**At5g19150, ATP-dependent (S)-NAD(P)H-hydrate dehydratase in Arabidopsis thaliana [Q94AF2]**

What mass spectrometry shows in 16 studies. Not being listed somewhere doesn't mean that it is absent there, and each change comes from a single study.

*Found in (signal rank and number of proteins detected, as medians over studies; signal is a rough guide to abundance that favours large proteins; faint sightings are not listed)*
- seed [rank 640 of 4600 (2 studies, 530 to 750)]
- dry seed [rank 1500 of 2800 (1 study)]
- cell suspension culture [rank 2500 of 4800 (1 study)]
- root [rank 3300 of 7600 (3 studies, 2100 to 4600)]
- seedling [rank 3000 of 5400 (7 studies, 2700 to 4500)]
- whole plant [rank 3800 of 7700 (2 studies, 2700 to 4900)]
- shoot [rank 3600 of 6100 (2 studies, 3400 to 3800)]

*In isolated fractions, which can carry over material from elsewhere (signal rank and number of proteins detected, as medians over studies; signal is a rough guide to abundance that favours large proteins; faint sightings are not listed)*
- seed, monosomes [rank 1600 of 6300 (1 study)]
- seed, polysomes [rank 1500 of 5300 (1 study)]

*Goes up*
- Cvi-0 vs Col-0, imbibed seeds, monosomal fraction [seeds of Arabidopsis thaliana accession Cvi-0 vs seeds of Arabidopsis thaliana accession Col-0]: 5.3-fold (n=3)
- Cvi-0 vs Col-0, imbibed seeds, polysomal fraction [seeds of Arabidopsis thaliana accession Cvi-0 vs seeds of Arabidopsis thaliana accession Col-0]: 1.9-fold (n=3)

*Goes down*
- imbibed (48 h) vs freshly harvested seeds, polysomal fraction [seeds of Arabidopsis thaliana accession Col-0]: 2.5-fold (n=3)